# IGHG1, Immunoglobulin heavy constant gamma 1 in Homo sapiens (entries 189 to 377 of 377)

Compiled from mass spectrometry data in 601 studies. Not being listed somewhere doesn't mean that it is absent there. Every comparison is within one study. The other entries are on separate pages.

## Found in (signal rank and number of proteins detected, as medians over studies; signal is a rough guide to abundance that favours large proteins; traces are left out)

  tooth dentine; #65 of 120 (1 study)
  placental villi (Homo sapiens with Zika virus); #350 of 3200 (1 study)
  chorionic villi; #250 of 1500 (1 study)
  lens capsule; #170 of 680 (2 studies, 130 to 210)
  intermediate monocytes; #420 of 4100 (1 study)
  chorionic villus; #170 of 680 (1 study)
  Purkinje cells; #390 of 3400 (1 study)
  dentate gyrus; #460 of 4900 (1 study)
  intracranial artery; #140 of 420 (1 study)
  placental villi; #400 of 3200 (1 study)
  iris; #370 of 2800 (1 study)
  blood neutrophils; #440 of 3500 (8 studies, middle half 190 to 530)
  neutrophils; #420 of 3100 (4 studies, 260 to 770)
  temporal lobe; #470 of 3800 (1 study)
  adipose tissue mast cells; #420 of 3000 (1 study)
  cerebral cortex; #580 of 5500 (5 studies, 240 to 750)
  decidua; #360 of 1900 (1 study)
  cerebral arteries; #170 of 430 (1 study)
  skin mast cells; #460 of 2900 (1 study)
  occipital cortex; #530 of 3800 (1 study)
  CD34+ bone marrow cells; #560 of 4100 (1 study)
  prefrontal cortex; #360 of 1600 (3 studies, 200 to 750)
  naive T cells; #650 of 5400 (1 study)
  parietal cortex; #560 of 3700 (1 study)
  memory T cells; #700 of 5500 (1 study)
  peripheral blood mononuclear cells; #760 of 6100 (4 studies, 440 to 2800)
  feces (microbial community with Homo sapiens); #560 of 3000 (1 study)
  pancreatic islets; #700 of 4700 (3 studies, 48 to 1800)
  blood platelets; #580 of 2600 (2 studies, 120 to 1000)
  AML blasts; #850 of 5000 (1 study)
  brain parenchyma; #290 of 570 (1 study)
  duodenum; #420 of 1200 (1 study)
  meninges; #660 of 2800 (2 studies, 32 to 1300)
  low-density neutrophils; #720 of 3200 (1 study)
  peripheral blood leukemia cells; #970 of 5600 (3 studies, 880 to 1400)
  peripheral blood AML blasts; #1000 of 5500 (1 study)
  metastatic tumor; #620 of 2100 (1 study)
  skin dermal-epidermal junction; #450 of 920 (1 study)
  temporal cortex; #1000 of 4800 (2 studies, 980 to 1100)
  frontal lobe; #840 of 3000 (1 study)
  CD4+CCR6+ T cells; #1200 of 5000 (1 study)
  acute myeloid leukemia cells; #1100 of 4300 (1 study)
  retina; #1200 of 4100 (2 studies, 340 to 2000)
  CD3+ T cells; #1100 of 3100 (1 study)
  primary hepatocytes; #1500 of 5400 (2 studies, 920 to 2100)
  skin tumor; #1700 of 6500 (1 study)
  hepatocytes; #1500 of 4300 (6 studies, 1000 to 1900)
  testis; #1500 of 3900 (2 studies, 79 to 3000)
  umbilical cord blood; #1200 of 2200 (1 study)
  jejunal enterocytes; #2200 of 6200 (1 study)
  peripheral blood leukocytes; #1900 of 4100 (1 study)
  CD34+ hematopoietic stem/progenitor cells; #2600 of 7000 (1 study)
  bone marrow plasma cells; #2200 of 4900 (2 studies, 500 to 3900)
  T cells; #2300 of 5100 (1 study)
  chronic lymphocytic leukemia cells; #2100 of 3800 (3 studies, 1700 to 2800)
  hepatocyte spheroids; #2200 of 3700 (1 study)
  monocytes; #2200 of 3400 (1 study)
  mesenchymal stem cells; #4400 of 7500 (1 study)

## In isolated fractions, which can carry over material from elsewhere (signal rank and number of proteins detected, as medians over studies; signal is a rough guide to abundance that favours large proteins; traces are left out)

  myeloma plasma cells, cell surface; #1 of 2000 (1 study)
  blood serum, extracellular vesicles (Homo sapiens with Mycobacterium tuberculosis); #1 of 390 (1 study)
  cerebrospinal fluid, bead-enriched fraction; #4 of 1500 (1 study)
  blood serum, extracellular vesicles; #2 of 370 (1 study)
  kidney machine perfusate, depleted of abundant proteins; #3 of 600 (1 study)
  ascites, soluble fraction; #3 of 380 (1 study)
  pericardial fluid, depleted of abundant proteins; #3 of 380 (1 study)
  blood serum, pH 7 detergent phase fraction; #3 of 170 (1 study)
  blood serum, pH 3 detergent phase fraction; #3 of 140 (1 study)
  blood serum, pH 3 aqueous phase fraction; #3 of 130 (1 study)
  aorta, heparin cation exchange peak; #12 of 1900 (1 study)
  ascites, extracellular vesicles; #12 of 1600 (2 studies, 9 to 14)
  cerebrospinal fluid, extracellular vesicles; #8 of 680 (2 studies, 4 to 11)
  endometrial tumor, extracellular vesicles; #10 of 900 (1 study)
  aorta, whole extract; #12 of 1200 (1 study)
  blood plasma, bead-enriched proteins; #6 of 240 (1 study)
  atherosclerotic plaque, culture medium; #9 of 470 (1 study)
  blood serum, pH 7 aqueous phase fraction; #6 of 170 (1 study)
  aorta, anion exchange late peak; #16 of 1200 (1 study)
  blood plasma, extracellular vesicles; #12 of 640 (14 studies, middle half 8 to 20)
  bronchoalveolar lavage fluid, depleted of abundant proteins; #14 of 720 (1 study)
  aorta, anion exchange early peak; #21 of 1200 (1 study)
  platelet releasate, secreted proteins; #8 of 170 (1 study)
  urine, light chain extract; #8 of 160 (1 study)
  breast adipose tissue, extracellular vesicles; #30 of 2300 (1 study)
  bone marrow, extracellular vesicles; #21 of 950 (1 study)
  amniotic fluid, extracellular vesicles; #30 of 1900 (1 study)
  platelet-rich fibrin bioink secretome, secretome; #8 of 130 (1 study)
  saliva, extracellular vesicles; #21 of 660 (3 studies, 11 to 70)
  blood serum, pH 11 detergent phase fraction; #11 of 160 (1 study)
  placenta, culture medium; #17 of 360 (1 study)
  liver, RIPA-soluble fraction; #47 of 2200 (1 study)
  palmar fascia, decellularized extracellular matrix; #21 of 430 (1 study)
  aqueous humor, depleted of abundant proteins; #25 of 530 (1 study)
  blood plasma, extracellular vesicles (Homo sapiens with Leishmania infantum); #19 of 300 (1 study)
  liver, S9 fraction; #32 of 850 (1 study)
  liver, microsomes; #85 of 3800 (1 study)
  cord blood plasma, depleted of abundant proteins; #18 of 140 (1 study)
  blood plasma, depleted of abundant proteins; #38 of 550 (25 studies, middle half 18 to 76)
  breast milk, milk serum; #24 of 200 (1 study)
  salivary pellicle, 3-min pellicle; #32 of 350 (1 study)
  blood serum, pH 11 aqueous phase fraction; #23 of 180 (1 study)
  urine, extracellular vesicles; #64 of 1300 (10 studies, middle half 28 to 94)
  gastric mucus, mucus; #56 of 970 (1 study)
  lung, extracellular vesicles; #78 of 1800 (1 study)
  liver, low-speed pellet; #120 of 3600 (1 study)
  blood serum, depleted of abundant proteins; #45 of 420 (11 studies, middle half 25 to 50)
  metastatic melanoma tissue, extracellular vesicles; #170 of 6000 (1 study)
  white matter, extracellular vesicles; #130 of 3500 (1 study)
  frontal cortex, high-speed pellet; #79 of 1100 (1 study)
  ascites, depleted of abundant proteins; #49 of 420 (1 study)
  skin, amyloid fibril extract; #110 of 1900 (1 study)
  frontal cortex, aggregate-depleted supernatant; #100 of 1500 (1 study)
  retina, lysis buffer extract; #180 of 4400 (1 study)
  cingulate gyrus, sarkosyl-insoluble fraction; #100 of 1100 (1 study)
  prefrontal cortex, large extracellular vesicles; #100 of 1100 (1 study)
  liver, RIPA-insoluble fraction; #130 of 1600 (1 study)
  skeletal muscle, mitochondria-enriched fraction; #120 of 1100 (1 study)
  stromal vascular fraction, extracellular vesicles; #88 of 390 (1 study)
  brain, extracellular vesicles; #250 of 2400 (2 studies, 230 to 260)
  adipocytes, extracellular vesicles; #160 of 920 (1 study)
  spinal cord, insoluble fraction; #140 of 690 (1 study)
  lung scaffold, decellularized extracellular matrix; #120 of 480 (1 study)
  substantia nigra, synaptosomes; #190 of 1100 (1 study)
  plasma cells, cell surface; #360 of 3500 (1 study)
  prefrontal cortex, small extracellular vesicles; #140 of 510 (1 study)
  substantia nigra, neuromelanin granules; #260 of 1800 (1 study)
  cerebrospinal fluid, depleted of abundant proteins; #170 of 750 (1 study)
  angular gyrus, sarkosyl-insoluble fraction; #540 of 7500 (1 study)
  wound fluid, peptide fraction (<30 kDa filtrate); #180 of 840 (1 study)
  brain, extracellular matrix; #230 of 1200 (1 study)
  liver, mitochondria; #140 of 480 (1 study)
  spinal cord, synaptoneurosomes; #490 of 5500 (1 study)
  retina, RIPA buffer extract; #450 of 4600 (1 study)
  platelets, extracellular vesicles; #200 of 810 (1 study)
  frontal cortex, sarkosyl-insoluble fraction; #420 of 2100 (1 study)
  red blood cells, membranes; #310 of 1100 (1 study)
  cerebral cortex, microvessels; #740 of 6100 (1 study)
  brain white matter, myelin; #700 of 4600 (1 study)
  hippocampus, lysis buffer extract; #710 of 4300 (1 study)
  hippocampus, RIPA buffer extract; #980 of 4200 (1 study)

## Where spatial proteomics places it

  ribosome (UniProt gives secreted and cell membrane); iNeurons

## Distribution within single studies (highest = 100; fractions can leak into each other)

  white adipose tissue 100, stromal vascular fraction 30, adipocytes 8
  gastric tumor stroma 100, gastric tumor tissue immune cells 26, gastric tumor tissue 23
  distal colon 100, proximal colon 78, terminal ileum 48
  fractions of aorta: heparin cation exchange peak 100, anion exchange late peak 51, whole extract 47

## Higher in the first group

  chronic granulomatous disease vs healthy — purified blood neutrophil granulocytes from humans — 1.7-fold (n=5)
  bacterial infection vs viral infection — blood plasma of children, depleted of 12 abundant proteins — 2-fold (n=38)
  toxic epidermal necrolysis vs healthy skin — pan-cytokeratin-positive keratinocytes laser-microdissected from FFPE skin biopsies of people — 2.6-fold (n=5)
  non-peripartum cardiomyopathy vs healthy donors — left ventricular myocardium of adult women — 2.2-fold (n=4)
  aneurysm tissue without thrombus vs control aorta — infrarenal abdominal aorta tissue from human adults — 2.9-fold (n=5)
  Crohn's disease vs healthy control — intestinal biopsies (ileum or colon) from newly diagnosed, treatment-naive patients and healthy controls — 1.9-fold (n=67)
  severe alcohol-related hepatitis vs healthy liver — RIPA-soluble protein fraction of human liver tissue — 1.8-fold (n=11)
  late-onset Alzheimer's disease vs age-matched cognitively unimpaired older controls — post-mortem middle temporal lobe grey matter from human donors — 1.8-fold (n=31)
  CKD stage 3 vs healthy controls — urine of adult people — 5-fold (n=6)
  CKD stage 5 vs healthy controls — urine of adult people — 6.9-fold (n=6)
  CKD stage 5 vs CKD stage 1 — urine of adult people — 6.9-fold (n=9)
  recipients 4 weeks after transplantation vs donors before transplantation — urine of people in living kidney transplantation — 2.6-fold (n=23)
  MS chronic inactive lesion vs control white matter — laser-microdissected formalin-fixed post-mortem human brain tissue — 9.7-fold (n=3)

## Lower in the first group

  adrenocortical tumour vs normal adrenal tissue — adrenal gland tissue from children — 1.7-fold (n=32)
  wild-type toxigenic S. Typhi infection at diagnosis vs baseline before infection — immunodepleted blood plasma of adult volunteers in a typhoid challenge study — 1.8-fold (n=10)
  7 days storage vs immediate processing, citrate tube — large extracellular vesicles isolated from blood plasma of healthy adults — 8.8-fold (n=3)
  gastric carcinoma after surgery vs healthy controls — low molecular weight protein fraction of human serum — 2.2-fold (n=13)
  48 h after BCR stimulation vs before stimulation — primary chronic lymphocytic leukemia B cells from peripheral blood of patients, cultured ex vivo — 2.2-fold (n=6)
  colorectal adenocarcinoma vs matched benign colonic mucosa — colorectal adenocarcinoma tissue of colorectal cancer patients vs colonic mucosa of colorectal cancer patients — 1.5-fold (n=15)
  hepatocellular carcinoma vs intrahepatic cholangiocarcinoma on normal liver — fresh-frozen tumour tissue from patients with liver or bile duct cancers — 2.1-fold (n=6)
  hepatocellular carcinoma tumor vs adjacent non-tumorous liver — immune cell-depleted cell pellets (tumor, hepatocyte and stromal cells) from liver tissue of patients with hepatocellular carcinoma — 1.6-fold (n=29)
  formalin-fixed paraffin-embedded vs fresh frozen preservation — WHO grade I meningioma tumour tissue from patients — 3.8-fold (n=8)
  psoriatic lesional skin vs healthy skin — skin biopsies of human volunteers and psoriasis patients — 1.8-fold (n=5)

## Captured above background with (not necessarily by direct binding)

  streptolysin O pull-down vs GFP pull-down — pooled human plasma affinity-enriched on Strep-Tactin resin with a tagged bait — 27-fold (n=3, technical repeats)
  streptolysin O pull-down vs GFP pull-down, 10% plasma — pooled human plasma affinity-enriched on Strep-Tactin resin with a tagged bait — 19-fold (n=3, technical repeats)
  streptolysin O pull-down vs GFP pull-down, 50% plasma — pooled human plasma affinity-enriched on Strep-Tactin resin with a tagged bait — 26-fold (n=3, technical repeats)
  streptolysin O pull-down vs GFP pull-down, undiluted plasma — pooled human plasma affinity-enriched on Strep-Tactin resin with a tagged bait — 25-fold (n=3, technical repeats)
  streptolysin O pull-down vs GFP alone, undiluted plasma — Strep-Tactin pull-downs from pooled human blood plasma — 26-fold (n=3, technical repeats)
  C5a peptidase pull-down vs GFP alone, undiluted plasma — Strep-Tactin pull-downs from pooled human blood plasma — 32-fold (n=3, technical repeats)
  streptolysin O pull-down vs GFP alone, plasma diluted to 50% — Strep-Tactin pull-downs from pooled human blood plasma — 22-fold (n=3, technical repeats)
  C5a peptidase pull-down vs GFP alone, plasma diluted to 50% — Strep-Tactin pull-downs from pooled human blood plasma — 33-fold (n=3, technical repeats)
  C5a peptidase pull-down vs GFP alone — Strep-Tactin pull-downs from pooled human saliva — 7.4-fold (n=3, technical repeats)

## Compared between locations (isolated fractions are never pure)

  primary adipocytes vs stromal vascular fraction — Homo sapiens — 3.1-fold lower (n=7)
  anion exchange late peak vs early peak — guanidine-HCl extracts of thoracic aortic aneurysm tissue from patients — 1.6-fold higher (n=3)
  heparin cation exchange peak vs protein extract — guanidine-HCl extracts of thoracic aortic aneurysm tissue from patients — 2-fold higher (n=4)
  EV-rich SEC fraction vs bulk protein SEC fraction — Homo sapiens ascites — 8.9-fold lower (n=12)
  IgA1 immune complex fraction vs monomeric IgA1 fraction — Homo sapiens blood serum — 15-fold lower (n=11)
  polymeric IgA1 fraction vs monomeric IgA1 fraction — Homo sapiens blood serum — 7.6-fold lower (n=9)
  density fraction 4 (endo-lysosomal-enriched EVs) vs fraction 1 (plasma membrane-enriched EVs) — extracellular vesicles isolated by density gradient from postmortem brain tissue of individuals with Alzheimer's disease — 2.2-fold lower (n=8)
  immune-enriched vs tumor-enriched cellular neighborhood — archival FFPE triple-negative breast cancer tissue, laser-microdissected cellular neighborhoods — 4.7-fold higher (n=4)
  artery vs adjacent parenchyma, non-demented control — Homo sapiens — 2.3-fold higher (n=4)
  tumor cell regions vs cancer-associated fibroblast regions — Homo sapiens — 4.5-fold lower (n=3)
  stroma vs tumor epithelium — Homo sapiens — 7.3-fold higher (n=15)
  tumor cell compartment vs stroma compartment, primary tumor — Homo sapiens — 6-fold lower (n=12)
  whole adipose tissue vs stromal vascular fraction — Homo sapiens — 3.5-fold higher (n=7)